Title: HTH-type transcriptional regulator MgrA (SAUSA300_0672), Staphylococcus aureus

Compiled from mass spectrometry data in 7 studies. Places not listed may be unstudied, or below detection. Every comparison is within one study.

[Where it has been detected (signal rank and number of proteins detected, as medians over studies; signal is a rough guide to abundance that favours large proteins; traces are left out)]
- cultured cells [no. 270 of 1400 (7 studies, 130 to 630)]

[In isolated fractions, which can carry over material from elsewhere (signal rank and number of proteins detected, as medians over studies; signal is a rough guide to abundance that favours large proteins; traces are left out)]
- cultured cells, culture medium [no. 380 of 1400 (1 study)]

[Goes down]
- growth in milk vs growth on BHI — Staphylococcus aureus JE2 (MRSA) cultures grown on agar — 1.8x (n=5)